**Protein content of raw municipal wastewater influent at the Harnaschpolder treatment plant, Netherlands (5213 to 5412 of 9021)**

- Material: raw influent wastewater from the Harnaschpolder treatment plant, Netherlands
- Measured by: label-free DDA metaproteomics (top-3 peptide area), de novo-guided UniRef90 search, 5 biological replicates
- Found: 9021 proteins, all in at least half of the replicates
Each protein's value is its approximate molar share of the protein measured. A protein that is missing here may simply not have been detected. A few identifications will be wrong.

| Id | Protein name | Organism | Share (ppm) | Found in |
| --- | --- | --- | --- | --- |
| UniRef100_UPI001EEFC2B9 | outer membrane beta-barrel protein |  | 15 | 5/5 |
| UniRef90_UPI001EEFC2B9 | outer membrane beta-barrel protein |  | 15 | 5/5 |
| DW783_06855 | PorT family protein | Phocaeicola vulgatus | 15 | 5/5 |
| UniRef100_UPI002E7A4639 | porin family protein |  | 15 | 5/5 |
| UniRef100_UPI001E48E0D1 | porin family protein |  | 15 | 5/5 |
| UniRef100_UPI001F25FE19 | porin family protein |  | 15 | 5/5 |
| UniRef100_UPI00216B2C5B | porin family protein |  | 15 | 5/5 |
| UniRef90_UPI0020CAA36A | porin family protein |  | 15 | 5/5 |
| UniRef100_UPI0020CAA36A | porin family protein |  | 15 | 5/5 |
| UniRef100_UPI001F31BF9E | porin family protein |  | 15 | 5/5 |
| UniRef100_UPI0029532ECE | porin family protein |  | 15 | 5/5 |
| CE91St7_19610 | Outer membrane beta-barrel protein | Phocaeicola dorei | 15 | 5/5 |
| UniRef100_UPI001D065E90 | porin family protein |  | 15 | 5/5 |
| UniRef100_UPI001EDDC72D | porin family protein |  | 15 | 5/5 |
| C802_04351 | PorT family protein | Phocaeicola sartorii | 15 | 5/5 |
| P58515 | Serine protease inhibitor 2 | Solanum tuberosum | 15 | 5/5 |
| eno | Enolase | Dorea longicatena | 15 | 3/5 |
| eno_2 | Enolase | Dorea longicatena | 15 | 3/5 |
| tkt | Transketolase | Trichococcus shcherbakoviae | 15 | 5/5 |
| gpi | Glucose-6-phosphate isomerase | Bifidobacterium bifidum | 15 | 5/5 |
| hmp | nitric oxide dioxygenase | Atlantibacter hermannii | 15 | 5/5 |
| SRI | Sorcin | Homo sapiens | 15 | 5/5 |
| groL | Chaperonin GroEL | Mesoflavibacter zeaxanthinifaciens | 15 | 5/5 |
| xylA_2 | Xylose isomerase | Paraprevotella clara | 15 | 5/5 |
| A0A0E0PYF2 | Bifunctional inhibitor/plant lipid transfer protein/seed storage helical domain-containing protein | Oryza rufipogon | 15 | 4/5 |
| Q9ST57 | Serpin-Z2A | Triticum aestivum | 15 | 5/5 |
| DWY65_12630 | 4-O-beta-D-mannosyl-D-glucose phosphorylase | Bacteroides stercoris | 15 | 5/5 |
| A0A7Y4YDS7 | Glyceraldehyde-3-phosphate dehydrogenase |  | 15 | 5/5 |
| sucD | Succinate--CoA ligase | Extensimonas vulgaris | 15 | 5/5 |
| fba | Fructose-1 6-bisphosphate aldolase class II | Pseudoflavonifractor capillosus | 15 | 5/5 |
| F2DY33 | Histone H4 | Hordeum vulgare | 15 | 5/5 |
| UniRef90_UPI000415A597 | DNA-directed RNA polymerase subunit beta' |  | 15 | 5/5 |
| X8HFU6 | Elongation factor Tu |  | 15 | 5/5 |
| UniRef100_UPI001C60D574 | L-asparaginase 2 |  | 15 | 5/5 |
| UniRef100_UPI00259DD863 | L-asparaginase 2 |  | 15 | 5/5 |
| UniRef100_UPI0028573DEE | L-asparaginase 2 |  | 15 | 5/5 |
| nosZ | Sec-dependent nitrous-oxide reductase | Denitromonas halophila | 15 | 5/5 |
| ugpC | sn-glycerol-3-phosphate ABC transporter ATP-binding protein UgpC | Trichococcus shcherbakoviae | 15 | 5/5 |
| pnp | Polyribonucleotide nucleotidyltransferase | Moheibacter sediminis | 15 | 4/5 |
| glgC | Glucose-1-phosphate adenylyltransferase | Trichococcus pasteurii | 15 | 5/5 |
| DWY69_09950 | Probable phosphoketolase | Eisenbergiella massiliensis | 15 | 5/5 |
| UniRef90_UPI0028DE2F5F | phosphoketolase family protein |  | 15 | 5/5 |
| A0A395YQN4 | Probable phosphoketolase |  | 15 | 5/5 |
| Q647H2 | Arachin Ahy-3 | Arachis hypogaea | 15 | 5/5 |
| rplD | Large ribosomal subunit protein uL4 | Faecalibacterium prausnitzii | 15 | 5/5 |
| rplA | Large ribosomal subunit protein uL1 | Pseudothauera nasutitermitis | 15 | 5/5 |
| rpsC | Small ribosomal subunit protein uS3 | Elizabethkingia meningoseptica | 15 | 4/5 |
| LOC107325835 | Keratin type II cytoskeletal 5 | Coturnix japonica | 15 | 4/5 |
| A0A3N1XHX3 | ATP synthase subunit alpha |  | 15 | 5/5 |
| srlD | Sorbitol-6-phosphate dehydrogenase | Aeromonas caviae | 15 | 5/5 |
| UniRef90_UPI00232D8357 | type I glyceraldehyde-3-phosphate dehydrogenase |  | 15 | 5/5 |
| PREVCOP_03926 | ATPase/histidine kinase/DNA gyrase B/HSP90 domain protein | Segatella copri | 15 | 5/5 |
| A0A363TWE4 | Chaperonin GroEL |  | 15 | 5/5 |
| tuf | Elongation factor Tu | Aquella oligotrophica | 15 | 5/5 |
| A0A6H2FC15 | Large ribosomal subunit protein uL3 |  | 15 | 5/5 |
| UniRef90_UPI0025C10795 | hypothetical protein |  | 15 | 5/5 |
| C7H73_14480 | Porin | Pulveribacter suum | 15 | 5/5 |
| A0A1Q6H0T8 | Phosphoserine aminotransferase |  | 15 | 5/5 |
| X0R139 | Succinate dehydrogenase iron-sulfur subunit |  | 15 | 5/5 |
| sdhB | Fumarate reductase iron-sulfur subunit | Psychrobacter arcticus | 15 | 5/5 |
| A0A9D7F4W7 | Sec-dependent nitrous-oxide reductase |  | 15 | 5/5 |
| F7D20_02470 | Tetracycline resistance protein TetQ | Segatella copri | 15 | 5/5 |
| SAMN05518683_12346 | Flagellin | Salibacterium halotolerans | 15 | 5/5 |
| rpoC | DNA-directed RNA polymerase subunit beta' | Herbinix hemicellulosilytica | 15 | 5/5 |
| G114_18842 | Alkaline phosphatase | Aeromonas diversa | 15 | 5/5 |
| thlA | Acetyl-CoA acetyltransferase | Anaerostipes hadrus | 15 | 5/5 |
| BHF72_2595 | C-terminal domain of 1-Cys peroxiredoxin family protein | Cloacibacterium normanense | 15 | 5/5 |
| A0A940QDM8 | Flagellin |  | 15 | 5/5 |
| X0QJF5 | Small ribosomal subunit protein uS15 |  | 15 | 5/5 |
| rpsO | Small ribosomal subunit protein uS15 | Psychrobacter urativorans | 15 | 5/5 |
| UniRef90_UPI002C47C2E5 | YadA C-terminal domain-containing protein |  | 15 | 5/5 |
| purQ | Phosphoribosylformylglycinamidine synthase subunit PurQ | Malaciobacter halophilus | 15 | 5/5 |
| A0A928R0E5 | NADH peroxidase |  | 15 | 5/5 |
| UniRef90_UPI002E1B86CB | OmpA family protein |  | 15 | 5/5 |
| DFR36_10993 | Cell surface protein | Melaminivora alkalimesophila | 15 | 4/5 |
| A0A963JC83 | Phasin family protein |  | 15 | 4/5 |
| A0A951Z0T9 | Succinate--CoA ligase |  | 15 | 5/5 |
| cdhC | CO-methylating acetyl-CoA synthase | Blautia luti | 15 | 5/5 |
| UniRef90_UPI001BFEEC79 | 1D12 Light chain |  | 15 | 5/5 |
| suhB | Inositol-1-monophosphatase | Acinetobacter johnsonii | 15 | 5/5 |
| UniRef90_UPI002609B508 | acyl-CoA dehydrogenase |  | 15 | 5/5 |
| A0A0P7ZX79 | DNA-directed RNA polymerase subunit beta' |  | 15 | 5/5 |
| asd | Aspartate-semialdehyde dehydrogenase | Simplicispira suum | 15 | 5/5 |
| asd | Aspartate-semialdehyde dehydrogenase | Hylemonella gracilis | 15 | 5/5 |
| asd | Aspartate-semialdehyde dehydrogenase | Hydrogenophaga crassostreae | 15 | 5/5 |
| SRAA_1698 | aspartate-semialdehyde dehydrogenase | Serpentinimonas raichei | 15 | 5/5 |
| A0A5C9CQ46 | Aspartate-semialdehyde dehydrogenase |  | 15 | 5/5 |
| UniRef90_UPI00119FEBB6 | aspartate-semialdehyde dehydrogenase |  | 15 | 5/5 |
| UniRef90_UPI000570EF33 | aspartate-semialdehyde dehydrogenase |  | 15 | 5/5 |
| asd | aspartate-semialdehyde dehydrogenase | Comamonas antarctica | 15 | 5/5 |
| asd | Aspartate-semialdehyde dehydrogenase | Pulveribacter suum | 15 | 5/5 |
| asd | Aspartate-semialdehyde dehydrogenase | Ottowia oryzae | 15 | 5/5 |
| asd | Aspartate-semialdehyde dehydrogenase | Extensimonas vulgaris | 15 | 5/5 |
| asd | Aspartate-semialdehyde dehydrogenase | Variovorax gossypii | 15 | 5/5 |
| asd | Aspartate-semialdehyde dehydrogenase | Ramlibacter rhizophilus | 15 | 5/5 |
| A0A2M6VLJ9 | Aspartate-semialdehyde dehydrogenase |  | 15 | 5/5 |
| asd | Aspartate-semialdehyde dehydrogenase | Paracidovorax valerianellae | 15 | 5/5 |
| asd | Aspartate-semialdehyde dehydrogenase | Oryzisolibacter propanilivorax | 15 | 5/5 |
| UniRef90_UPI00001CE30D | Troponin C slow skeletal and cardiac muscles |  | 15 | 5/5 |
| TNNC1 | Troponin C slow skeletal and cardiac muscles | Capra hircus | 15 | 5/5 |
| UniRef90_UPI0001A5EF62 | Troponin C slow skeletal and cardiac muscles |  | 15 | 5/5 |
| TNNC1 | Troponin C, slow skeletal and cardiac muscles | Homo sapiens | 15 | 5/5 |
| UniRef90_UPI002E2E8A52 | Troponin C slow skeletal and cardiac muscles |  | 15 | 5/5 |
| rpsM | Small ribosomal subunit protein uS13 | Parabacteroides distasonis | 15 | 5/5 |
| A0A7S5EYL0 | IGH c3333_heavy_IGHV3-23_IGHD6-13_IGHJ4 | Homo sapiens | 15 | 5/5 |
| A0A7G8W3X3 | Small ribosomal subunit protein uS8 |  | 15 | 5/5 |
| A0A1C6DIF5 | F5/8 type C domain |  | 15 | 5/5 |
| UniRef100_UPI0011170B0F | porin |  | 15 | 5/5 |
| UniRef90_UPI0025AFE28E | PstS family phosphate ABC transporter substrate-binding protein |  | 15 | 5/5 |
| CKR_1352 | Glyceraldehyde-3-phosphate dehydrogenase | Clostridium kluyveri | 14 | 5/5 |
| UniRef90_UPI001966CF18 | flagellin |  | 14 | 5/5 |
| B0682_04930 | Glutamine synthetase | Lwoffella lincolnii | 14 | 5/5 |
| DKFZp686I15212 | Ig-like domain-containing protein | Homo sapiens | 14 | 5/5 |
| A0A923W7N8 | 60 kDa chaperonin |  | 14 | 5/5 |
| A0A7Y3A6Z7 | Glutamate dehydrogenase |  | 14 | 5/5 |
| adhE_1 | Aldehyde-alcohol dehydrogenase | Collinsella aerofaciens | 14 | 5/5 |
| A0A2N6FYN5 | Large ribosomal subunit protein uL2 |  | 14 | 5/5 |
| UniRef90_UPI000C14875A | ketol-acid reductoisomerase |  | 14 | 5/5 |
| acoD | Acetaldehyde dehydrogenase 2 | Acinetobacter stercoris | 14 | 5/5 |
| RJG54_05225 | Meso-diaminopimelate D-dehydrogenase | Arcobacter sp. AZ-2023 | 14 | 5/5 |
| A0A143YC05 | Dihydrolipoamide acetyltransferase component of pyruvate dehydrogenase complex |  | 14 | 5/5 |
| leuS | Leucine--tRNA ligase | Segatella copri | 14 | 5/5 |
| A0A2E5FNV7 | Serine/threonine protein kinase |  | 14 | 4/5 |
| pckA | Phosphoenolpyruvate carboxykinase (ATP) | Riemerella anatipestifer | 14 | 5/5 |
| A0A7Y2J9W2 | Small ribosomal subunit protein uS9 |  | 14 | 5/5 |
| gap | Glyceraldehyde-3-phosphate dehydrogenase | Avrilella dinanensis | 14 | 5/5 |
| ROSEINA2194_00549 | Flagellin | Roseburia inulinivorans | 14 | 5/5 |
| mdH | Malate dehydrogenase | Pseudoduganella plicata | 14 | 5/5 |
| A0A927ZBZ6 | Pyruvate phosphate dikinase |  | 14 | 5/5 |
| DWY11_12205 | TonB-dependent receptor | Segatella copri | 14 | 5/5 |
| A0A1C6CVV4 | Oligopeptide-binding protein AppA |  | 14 | 5/5 |
| Pden_0793 | L-aspartate-binding protein / L-glutamate-binding protein / L-glutamine-binding protein / L-asparagine-binding protein | Paracoccus denitrificans | 14 | 5/5 |
| UniRef90_UPI00235F8F7A | phasin family protein |  | 14 | 5/5 |
| BLL52_0334 | Gram-negative porin family protein | Rhodoferax antarcticus | 14 | 5/5 |
| rpsH | Small ribosomal subunit protein uS8 | Trichococcus ilyis | 14 | 5/5 |
| rplP | Large ribosomal subunit protein uL16 | Lucifera butyrica | 14 | 5/5 |
| carB | Carbamoyl phosphate synthase large chain | Cloacibacterium normanense | 14 | 5/5 |
| A0A927UKM2 | Molecular chaperone HtpG |  | 14 | 5/5 |
| G3QZG0 | Keratin type I cytoskeletal 17 | Gorilla gorilla | 14 | 5/5 |
| UniRef100_UPI00046618E3 | 50S ribosomal protein L4 |  | 14 | 5/5 |
| A0A924KPI5 | S1 RNA-binding domain-containing protein |  | 14 | 5/5 |
| A0A1Q6PZ17 | BMP family ABC transporter substrate-binding protein |  | 14 | 5/5 |
| A0A3D0HQ07 | Butanol dehydrogenase |  | 14 | 5/5 |
| RAG2 | Seed allergenic protein RAG2 | Oryza sativa | 14 | 5/5 |
| UniRef90_UPI0027DCBF98 | cold-shock protein |  | 14 | 5/5 |
| A0A2G3PX35 | Cold-shock protein |  | 14 | 5/5 |
| pykF | Pyruvate kinase | Plesiomonas shigelloides | 14 | 5/5 |
| Asalp_31610 | Outer membrane porin | Aeromonas salmonicida | 14 | 5/5 |
| UniRef90_UPI000D0A0115 | chymotrypsinogen B isoform X1 |  | 14 | 4/5 |
| A0A6N0BNJ4 | Isocitrate lyase |  | 14 | 5/5 |
| carB | Carbamoyl phosphate synthase large chain | Acinetobacter baylyi | 14 | 5/5 |
| UniRef90_UPI000B68BBF2 | carbamoyl-phosphate synthase large subunit |  | 14 | 5/5 |
| UniRef100_UPI0002295D02 | major outer membrane protein |  | 14 | 5/5 |
| UniRef90_UPI003079A872 | OmpH family outer membrane protein |  | 14 | 5/5 |
| CIK91_09670 | Membrane protein | Segatella bryantii | 14 | 5/5 |
| SAMN02745243_03779 | Putative selenium metabolism hydrolase | Hespellia stercorisuis | 14 | 5/5 |
| F964_03146 | TerD domain-containing protein | Acinetobacter guillouiae | 14 | 5/5 |
| UniRef90_UPI0008D8DB5F | BT_3928 family protein |  | 14 | 5/5 |
| A0A928F824 | Elongation factor Tu |  | 14 | 5/5 |
| pflB | Formate acetyltransferase | Trichococcus flocculiformis | 14 | 5/5 |
| A0A3R6UYA0 | Extracellular solute-binding protein |  | 14 | 5/5 |
| HMPREF0673_02157 | Glutamate dehydrogenase | Leyella stercorea | 14 | 5/5 |
| ilvC | Ketol-acid reductoisomerase (NADP(+)) | Lacrimispora saccharolytica | 14 | 5/5 |
| rplA | Large ribosomal subunit protein uL1 | Brachymonas denitrificans | 14 | 5/5 |
| glnA | Glutamine synthetase | Faucicola osloensis | 14 | 5/5 |
| ACTBL2 | Actin beta like 2 | Capra hircus | 14 | 5/5 |
| UniRef100_UPI000E51D809 | hypothetical protein |  | 14 | 5/5 |
| UniRef100_UPI0028408FF7 | hypothetical protein |  | 14 | 5/5 |
| F9Z94_04180 | DUF4988 domain-containing protein | Phocaeicola vulgatus | 14 | 5/5 |
| A0A2R4TLT9 | Transporter |  | 14 | 5/5 |
| prpB | 2-methylisocitrate lyase | Arcobacter acticola | 14 | 5/5 |
| UniRef90_UPI001F4AFC0F | DUF11 domain-containing protein |  | 14 | 5/5 |
| UniRef90_UPI0010AAD034 | phosphoglycerate kinase |  | 14 | 5/5 |
| A0A519KA87 | Phosphoglycerate kinase |  | 14 | 5/5 |
| DWX94_02210 | Extracellular solute-binding protein | Coprococcus eutactus | 14 | 5/5 |
| dapD | 2,3,4,5-tetrahydropyridine-2,6-dicarboxylate N-succinyltransferase | Delftia acidovorans | 14 | 5/5 |
| A0A357AMJ0 | Elongation factor G |  | 14 | 5/5 |
| A0A1H4HWG2 | Large ribosomal subunit protein bL12 |  | 14 | 5/5 |
| UniRef90_UPI000EF70132 | IMP dehydrogenase |  | 14 | 5/5 |
| guaB | Inosine-5'-monophosphate dehydrogenase | Aeromonas hydrophila | 14 | 5/5 |
| guaB | Inosine-5'-monophosphate dehydrogenase | Tolumonas auensis | 14 | 5/5 |
| RD110_02305 | ABC transporter substrate-binding protein | Rhodoferax koreensis | 14 | 5/5 |
| A0A7V8G135 | ATP synthase subunit alpha |  | 14 | 5/5 |
| ATP2A1 | Sarcoplasmic/endoplasmic reticulum calcium ATPase 1 | Gallus gallus | 14 | 5/5 |
| rbr3B | NADH peroxidase | [Eubacterium] siraeum | 14 | 5/5 |
| A0A927V1S7 | Ketol-acid reductoisomerase (NADP(+)) |  | 14 | 5/5 |
| UniRef90_UPI001D55231E | chaperonin GroEL |  | 14 | 5/5 |
| oprF_2 | Outer membrane porin F | Kaistella antarctica | 14 | 5/5 |
| tpiA | Triosephosphate isomerase | Veronia pacifica | 14 | 5/5 |
| A0A2E4I857 | Chaperone protein DnaK |  | 14 | 5/5 |
| A0A3D5LAN7 | Formate acetyltransferase |  | 14 | 5/5 |
| rplD | Large ribosomal subunit protein uL4 | Comamonas denitrificans | 14 | 5/5 |
| R6DH40 | Rubrerythrin |  | 14 | 5/5 |
| UniRef90_UPI00207B3372 | porin OmpA |  | 14 | 5/5 |
| A0A9E0EN00 | Large ribosomal subunit protein uL23 |  | 14 | 5/5 |
| ETQ85_07645 | Nitrous-oxide reductase | Zoogloea oleivorans | 14 | 5/5 |
| UniRef90_UPI00201063E4 | OmpA family protein |  | 14 | 5/5 |
| UniRef90_UPI000D4C20C5 | outer membrane beta-barrel protein |  | 14 | 5/5 |
| UniRef90_UPI0005A68A84 | OmpA family protein |  | 14 | 5/5 |
| A0A7L5Y4D2 | Multifunctional fusion protein |  | 14 | 5/5 |